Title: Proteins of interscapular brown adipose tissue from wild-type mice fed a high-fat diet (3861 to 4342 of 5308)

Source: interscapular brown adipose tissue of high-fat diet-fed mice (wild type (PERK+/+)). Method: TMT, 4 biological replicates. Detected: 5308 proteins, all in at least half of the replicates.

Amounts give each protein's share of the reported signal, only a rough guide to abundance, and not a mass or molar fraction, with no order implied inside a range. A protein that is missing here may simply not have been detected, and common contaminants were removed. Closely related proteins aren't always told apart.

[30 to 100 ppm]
- 0610009B22Rik
- Abca1
- Abhd1
- Abhd6
- Acot7
- Acot8
- Acyp1
- Adam15
- Adcy4
- Adpgk
- Adprs
- Aftph
- Agmo
- AI182371
- Akr1c14
- Akr7a2
- Alad
- Alcam
- Alg2
- Alox12
- Angel2
- Ankhd1
- Ankmy2
- Ankrd27
- Ano1
- Ap1s1
- Apon
- Arfgap3
- Arfrp1
- Arhgap10
- Arhgap21
- Arhgap27
- Arl13b
- Arl6ip1
- Armh3
- Arsb
- Ascc1
- Ascc3
- Atp2c1
- Atp5if1
- Atp6v1f
- Atpsckmt
- Aurkaip1
- B3gat3
- Bacc1
- Bag2
- Bag6
- Basp1
- Bcap29
- Bcar1
- Bcl7b
- Bles03
- Bnip3
- Borcs5
- Brat1
- Brd4
- Brix1
- Brox
- C1ra
- C2
- C2cd2
- Ca14
- Ca8
- Camkmt
- Camlg
- Capg
- Casq1
- Cbl
- Ccdc134
- Ccdc47
- Cd163
- Cd5l
- Cdc42ep1
- Cdc42ep2
- Cdh2
- Cdv3
- Ceacam10
- Cep170
- Cers2
- Cetn2
- Cfap36
- Chchd10
- Chchd5
- Chmp1b1
- Chtop
- Ciao3
- Cidea
- Cldnd1
- Cltb
- Cmc1
- Cnih4
- Cnn1
- Cnot2
- Cnpy3
- Cnrip1
- Coa5
- Cog1
- Cog2
- Col4a3
- Col5a1
- Commd1
- Coq10b
- Cox6a1
- Cpb2
- Cpne2
- Cpsf1
- Crbn
- Cryab
- Csrp2
- Cstf3
- Ctbp2
- Ctsh
- Cyp2u1
- Cyth1
- D8Ertd738e
- Dcaf6
- Dctn5
- Ddx27
- Dennd4a
- Dennd5a
- Dgat2
- Dgke
- Dhx38
- Dip2a
- Dlgap4
- Dnajb1
- Dnajb12
- Dnajc15
- Dnajc19
- Dnajc25
- Dpp4
- Dpp9
- Dtnbp1
- Dusp23
- Ebf2
- Ebna1bp2
- Egf
- Eif2b1
- Eif2b2
- Eif2d
- Emc10
- Emc9
- Emilin1
- Endod1
- Eogt
- Epb4.1
- Epb41l5
- Epm2aip1
- Epx
- Ergic3
- Esrra
- Etfbkmt
- Ets1
- Evl
- Exoc6
- Exosc8
- Faf1
- Faim
- Fam151b
- Fam83c
- Fam98b
- Fam98c
- Fbp1
- Fdps
- Fgl2
- Fhip1b
- Fitm2
- Foxk1
- Ftsj3
- Gamt
- Gatd1
- Gfpt2
- Gfus
- Ggct
- Ggt5
- Gid8
- Gigyf2
- Glrx
- Gnb5
- Gnpda2
- Gns
- Golga7
- Gosr1
- Gpat4
- Gpcpd1
- Gpx8
- Grk5
- Grn
- Gsdmd
- Gstm4
- Gtf3c2
- H1-5
- H2-Eb1
- Hdgfl3
- Heatr5b
- Hemk2
- Hfm1
- Hm13
- Hmbs
- Hmcn2
- Hnrnph2
- Hs1bp3
- Hspbp1
- Ifngr1
- Igbp1
- Igfals
- Ikbkb
- Ilvbl
- Immp1l
- Immp2l
- Inpp5d
- Ints10
- Irf2bp1
- Itch
- Itfg2
- Itpr3
- Itprid2
- Itsn2
- Jak2
- Jph1
- Jpt2
- Kdm3b
- Kiaa1671
- Kif21a
- Kifc3
- Klhl41
- Lcn2
- Lgals3
- Lipt2
- Llgl1
- Lmf1
- Lmod1
- Loxl1
- Lpxn
- Lrmda
- Lsm4
- Lsm6
- Lsm8
- Lsp1
- Lyrm2
- Lyrm4
- Lyrm7
- Magt1
- Man1b1
- Man2a2
- Mark2
- Mast4
- Mbd3
- Mcm5
- Met
- Mettl13
- Mib1
- Mical2
- Micu2
- Mien1
- Mindy2
- Morf4l1
- Mpo
- Mroh1
- Mrpl34
- Mrpl35
- Mrpl44
- Mrpl53
- Mrps24
- Msto1
- Mtarc1
- Mtcl2
- Mtmr3
- Mup20
- Mydgf
- Myo10
- Myo7a
- Myom3
- Nat2
- Nbea
- Ncbp3
- Ncf1
- Ncstn
- Ndrg3
- Nek7
- Nelfa
- Nfkbib
- Nhej1
- Nif3l1
- Nmd3
- Nod1
- Nol7
- Nolc1
- Nos3
- Nrbf2
- Nrf1
- Nt5dc3
- Ntrk3
- Nudcd1
- Nudcd2
- Nudcd3
- Nudt6
- Nufip2
- Nup62
- Nxf1
- Ophn1
- Osbpl1a
- Osgep
- P2rx5
- Padi2
- Pafah1b2
- Pak1
- Pawr
- Pcsk6
- Pdcd6
- Pdcl
- Pdf
- Pdlim4
- Pdp1
- Pecr
- Pex11a
- Pex13
- Pfn2
- Pglyrp2
- Phc2
- Phf3
- Phkg2
- Phldb2
- Pik3cb
- Pitpnm1
- Plaat3
- Plcl2
- Plek
- Plekhg1
- Plpp3
- Plxdc2
- Plxna4
- Pmm1
- Poglut1
- Polr1a
- Polr2e
- Pparg
- Ppih
- Ppil1
- Ppip5k1
- Ppp1r3d
- Ppp4r1
- Ppp4r2
- Prkca
- Prpsap2
- Pspc1
- Ptbp2
- Ptms
- Ptprb
- Pus7
- Pyurf
- Q91WD4, UPF0415 protein C7orf25 homolog
- Rab5if
- Rabepk
- Rabgef1
- Rapgef2
- Rasa3
- Rasgrf2
- Rbl2
- Rbm10
- Rbm22
- Rbm5
- Rdh13
- Rela
- Rictor
- Rlig1
- Rnaseh2a
- Rnf185
- Rnf20
- Rnps1
- Romo1
- Rp2
- Rpl22
- Rpl27a
- Rpl35
- Rps6ka4
- Rraga
- S100a4
- Sash1
- Scaf8
- Sdhaf2
- Sdhd
- Sdr39u1
- Sec11a
- Sec14l2
- Sec61a1
- Selenos
- Serpina1e
- Setd7
- Sf3a2
- Sh3pxd2a
- Sh3pxd2b
- Slain2
- Slc25a34
- Slc43a1
- Slc44a2
- Slc6a2
- Smad4
- Sms
- Smu1
- Snrpb
- Snx15
- Snx7
- Sp110
- Spast
- Specc1
- Sra1
- Srp19
- Stag1
- Stambp
- Stx5
- Stx8
- Stxbp5
- Sypl1
- Syt7
- Szt2
- Taf10
- Tamm41
- Tbca
- Tbcc
- Tbl3
- Tgfbrap1
- Thoc1
- Timm8a1
- Timmdc1
- Tmem120b
- Tmem160
- Tmem186
- Tmem33
- Tmem53
- Tmem94
- Tmx1
- Tns3
- Tor1a
- Tp53bp1
- Tprg1l
- Traf2
- Trmt6
- Tspan15
- Tuba4a
- Tubb2b
- Tusc1
- Tysnd1
- U2af2
- Uba5
- Ubac1
- Ube2v2
- Ubl7
- Ublcp1
- Ubqln2
- Ugt1a6
- Ugt1a6b
- Uhrf1bp1
- Unc119b
- Usp25
- Usp36
- Utp11
- Vamp4
- Vnn1
- Vps28
- Vps36
- Vps4a
- Vps51
- Vsir
- Vwa1
- Washc4
- Wdr41
- Wdr46
- Wdr73
- Wdr82
- Wfs1
- Wwp1
- Xab2
- Xpo4
- Ybx3
- Zcchc8
- Zeb2
- Zfand1
- Zfand2b
- Zfyve9
- Znf512
- Zyg11b